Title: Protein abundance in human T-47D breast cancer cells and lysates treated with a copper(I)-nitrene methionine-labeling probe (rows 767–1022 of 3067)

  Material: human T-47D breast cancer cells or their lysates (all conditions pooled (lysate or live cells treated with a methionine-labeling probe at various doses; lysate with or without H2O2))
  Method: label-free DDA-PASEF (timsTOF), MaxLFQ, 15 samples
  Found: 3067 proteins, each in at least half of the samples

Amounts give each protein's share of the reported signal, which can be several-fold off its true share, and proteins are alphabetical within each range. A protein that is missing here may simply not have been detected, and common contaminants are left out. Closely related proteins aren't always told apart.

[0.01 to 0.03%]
ABCE1; ACAA1; ACACA; ACBD3; ACOT7; ACSL1; ACSS2; ACTL6A; ACTR2; ACTR3; AGK; AGTRAP; AIMP2; AK3; AKR7A2; ALDH2; ALDH3A2; ANXA7; AP1B1; ARG2; ARHGAP1; ARL1; ARL6IP5; ARPC4; ATAD3A; ATP1B1; BCLAF1; BPNT1; BZW2; CAPN1.
CAPZB; CCAR2; CD47; CLPP; CNN3; CNP; COA6; COPS8; CORO1B; CORO1C; COX6B1; COX7C; CPT1A; CRKL; CRYZ; CSDE1; CSTF2; CYB5R1; DAP3; DBNL; DCTPP1; DDB1; DDX46; DDX6; DENR; DNAJA3; DNASE2; DPM1; DYNC1I2; EEF1E1.
EHD1; EIF3D; EIF3F; EIF3I; EIF3K; EIF3M; EIF4A2; EIF4E; EIF4EBP1; EIF6; ELOB; EMD; ERGIC1; ERP44; ETF1; F11R; FBL; FTH1; FXR1; G3BP2; GAR1; GBA1; GFPT1; GFUS; GLOD4; GLRX3; GNB2; GNPDA1; GSPT1; GSR.
GSTK1; H1-0; HARS1; HAT1; HDHD5; HEBP2; IDH3A; IPO5; IPO7; IVD; JPT2; KARS1; KTN1; LAP3; LMNB2; LRBA; LTA4H; MARCKS; MBOAT7; MCCC2; MCFD2; MCM3; MCM5; MCM7; MCTS1; MGST3; MPI; MRE11; MRPL11; MRPL39.
MRPL49; MRPS22; MRPS27; MTDH; MYO1C; NAMPT; NAPA; NASP; NCAM2; NDUFA10; NDUFA8; NDUFV2; NEDD8; NIPSNAP2; NIPSNAP3A; NIT2; NNT; NOMO3; NPM3; NSFL1C; NUMA1; NUP210; NUP93; OLA1; OSBP; P4HA1; PACSIN2; PAFAH1B3; PAK2; PC.
PCCB; PCYOX1; PDAP1; PDLIM1; PFDN2; PFKL; PFKP; PITRM1; PLIN3; PMVK; PNP; POLE3; PON2; PPIF; PPP2R2A; PRKAR2A; PRMT5; PRRC1; PSAT1; PSMB6; PSMC5; PSMD14; PSMD7; PSME2; PSPC1; PTGES2; PTMA; PTRH2; PYCR2; PYGB.
RAB21; RAB5A; RANGAP1; RAP1A; RAP1B; RBBP4; RBM39; RBM4; RDX; RNPS1; RPA1; RPL28; RPL34; RPL35A; RTN3; RTRAF; SACM1L; SBDS; SCARB2; SCFD1; SEC13; SERPINH1; SF1; SF3A1; SF3A3; SF3B4; SLC16A1; SLC25A10; SLC25A24; SNRPA1.
SNX2; SNX5; SRM; SRP68; SRP72; SRPRB; SRRM2; SRSF11; SRSF6; SSRP1; STX12; SUMF2; SURF4; SYAP1; THRAP3; TIMM23; TKFC; TM7SF2; TM9SF3; TMCO1; TMED2; TMED7; TMT1A; TOMM40; TPR; TPT1; TRIM25; TSFM; TSN; TTLL12.
TXNDC12; TXNDC17; U2AF1; UBAP2L; UBE2M; UBQLN1; UBXN1; UCHL3; UGGT1; UQCR10; UQCRH; USO1; VPS29; WDR1; XPNPEP1; ZNF207.